== Protein changes in chondrocytes from degraded versus intact knee cartilage in human osteoarthritis ==

Patients undergoing knee replacement for osteoarthritis gave paired cartilage samples from the same joint: one intact (low-grade) and one heavily degraded (high-grade) by macroscopic ICRS grading, both from weight-bearing areas. Chondrocytes were isolated from each by collagenase digestion and their proteins quantified with TMT labelling. Both samples from a patient were measured together, so the comparison is within individuals.

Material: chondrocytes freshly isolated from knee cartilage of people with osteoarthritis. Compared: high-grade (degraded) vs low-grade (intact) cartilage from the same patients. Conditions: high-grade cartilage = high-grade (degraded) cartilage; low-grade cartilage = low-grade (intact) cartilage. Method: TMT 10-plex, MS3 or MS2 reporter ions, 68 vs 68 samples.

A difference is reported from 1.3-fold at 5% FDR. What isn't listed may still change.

Of 3089 proteins compared, 33 were higher and 38 lower in “high-grade cartilage” than in “low-grade cartilage”.

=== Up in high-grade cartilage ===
gene,accession,protein_name,fold,same_direction_in
COL23A1,Q86Y22,Collagen alpha-1(XXIII) chain,2-fold,62/68
S100A4,P26447,Protein S100-A4,1.6-fold,65/68
CGREF1,Q99674,Cell growth regulator with EF hand domain protein 1,1.6-fold,45/49
HECTD4,Q9Y4D8,Probable E3 ubiquitin-protein ligase HECTD4,1.6-fold,56/63
COL1A2,P08123,Collagen alpha-2(I) chain,1.6-fold,60/68
COL1A1,P02452,Collagen alpha-1(I) chain,1.5-fold,60/68
CA2,P00918,Carbonic anhydrase 2,1.5-fold,59/68
TGFBI,Q15582,Transforming growth factor-beta-induced protein ig-h3,1.5-fold,67/68
COL6A1,P12109,Collagen alpha-1(VI) chain,1.5-fold,67/68
PDLIM1,O00151,PDZ and LIM domain protein 1,1.5-fold,54/58
COL6A3,P12111,Collagen alpha-3(VI) chain,1.5-fold,68/68
CAPS,Q13938,Calcyphosin,1.4-fold,66/68
NEFM,P07197,Neurofilament medium polypeptide,1.4-fold,51/63
MMP19,Q99542,Matrix metalloproteinase-19,1.4-fold,32/34
H3C1,P68431,Histone H3.1,1.4-fold,47/54
AKR1C1,Q04828,Aldo-keto reductase family 1 member C1,1.4-fold,47/54
SQOR,Q9Y6N5,"Sulfide:quinone oxidoreductase, mitochondrial",1.4-fold,67/68
COL6A2,P12110,Collagen alpha-2(VI) chain,1.4-fold,66/68
SERPINF1,P36955,Pigment epithelium-derived factor,1.4-fold,32/38
CLIC3,O95833,Chloride intracellular channel protein 3,1.4-fold,55/59
TYMP,P19971,Thymidine phosphorylase,1.4-fold,68/68
CRIP1,P50238,Cysteine-rich protein 1,1.4-fold,57/63
TPPP3,Q9BW30,Tubulin polymerization-promoting protein family member 3,1.4-fold,58/68
SORBS2,O94875,Sorbin and SH3 domain-containing protein 2,1.4-fold,62/68
CAT,P04040,Catalase,1.3-fold,61/68
VILL,O15195,Villin-like protein,1.3-fold,47/53
GALNT7,Q86SF2,N-acetylgalactosaminyltransferase 7,1.3-fold,37/38
ANK3,Q12955,Ankyrin-3,1.3-fold,63/63
CEP41,Q9BYV8,Centrosomal protein of 41 kDa,1.3-fold,35/39
EZR,P15311,Ezrin,1.3-fold,62/68
SPTB,P11277,"Spectrin beta chain, erythrocytic",1.3-fold,52/63
SLC4A1,P02730,Band 3 anion transport protein,1.3-fold,38/44
ADD1,P35611,Alpha-adducin,1.3-fold,62/68

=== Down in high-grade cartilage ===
symbol,accession,description,fold,same_direction_in
ACAN,P16112,Aggrecan core protein,1.9-fold,66/68
HAPLN1,P10915,Hyaluronan and proteoglycan link protein 1,1.9-fold,67/68
H2AC21,Q8IUE6,Histone H2A type 2-B,1.7-fold,32/34
H1-1,Q02539,Histone H1.1,1.6-fold,63/68
GDF10,P55107,Growth/differentiation factor 10,1.6-fold,65/68
ITIH6,Q6UXX5,Inter-alpha-trypsin inhibitor heavy chain H6,1.5-fold,59/59
GREM1,O60565,Gremlin-1,1.5-fold,53/63
TCEAL6,Q6IPX3,Transcription elongation factor A protein-like 6,1.5-fold,52/54
CHRDL2,Q6WN34,Chordin-like protein 2,1.5-fold,43/48
GPX3,P22352,Glutathione peroxidase 3,1.5-fold,48/50
CRISPLD1,Q9H336,Cysteine-rich secretory protein LCCL domain-containing 1,1.5-fold,56/63
EMILIN3,Q9NT22,EMILIN-3,1.5-fold,62/68
H1-2,P16403,Histone H1.2,1.4-fold,44/53
FABP5,Q01469,Fatty acid-binding protein 5,1.4-fold,68/68
CXCL12,P48061,Stromal cell-derived factor 1,1.4-fold,54/59
TNFSF13,O75888,Tumor necrosis factor ligand superfamily member 13,1.4-fold,33/39
RNASE4,P34096,Ribonuclease 4,1.4-fold,61/68
PSMB9,P28065,Proteasome subunit beta type-9,1.4-fold,38/44
LYZ,P61626,Lysozyme C,1.4-fold,56/68
CD9,P21926,CD9 antigen,1.4-fold,62/68
H3-3A,P84243,Histone H3.3,1.4-fold,63/68
S100B,P04271,Protein S100-B,1.4-fold,57/63
HSPG2,P98160,Basement membrane-specific heparan sulfate proteoglycan core protein,1.3-fold,65/68
HDHD2,Q9H0R4,Haloacid dehalogenase-like hydrolase domain-containing protein 2,1.3-fold,61/64
APOD,P05090,Apolipoprotein D,1.3-fold,59/68
PRKAR1A,P10644,cAMP-dependent protein kinase type I-alpha regulatory subunit,1.3-fold,68/68
PLA2G2A,P14555,"Phospholipase A2, membrane associated",1.3-fold,53/68
BDH2,Q9BUT1,Dehydrogenase/reductase SDR family member 6,1.3-fold,67/68
HEXA,P06865,Beta-hexosaminidase subunit alpha,1.3-fold,67/68
BGN,P21810,Biglycan,1.3-fold,58/68
EMC7,Q9NPA0,Endoplasmic reticulum membrane protein complex subunit 7,1.3-fold,35/44
FBXO2,Q9UK22,F-box only protein 2,1.3-fold,65/68
H1-10,Q92522,Histone H1.10,1.3-fold,62/68
GLO1,Q04760,Lactoylglutathione lyase,1.3-fold,65/68
ANGPTL2,Q9UKU9,Angiopoietin-related protein 2,1.3-fold,60/68
ALDH1L1,O75891,Cytosolic 10-formyltetrahydrofolate dehydrogenase,1.3-fold,59/64
PM20D2,Q8IYS1,Xaa-Arg dipeptidase,1.3-fold,59/63
IDH1,O75874,Isocitrate dehydrogenase [NADP] cytoplasmic,1.3-fold,68/68

Aggrecan and its partner link protein HAPLN1 are the most reduced proteins in degraded cartilage, alongside GDF10, chordin-like 2 and CRISPLD1, which points to loss of the proteoglycan-rich matrix and its regulators. Type I collagen chains and TGFBI rise, consistent with a shift toward a fibrous, fibrocartilage-like matrix in damaged regions. Degraded cartilage lies closer to bone and may carry a little more blood, which can affect a few rows.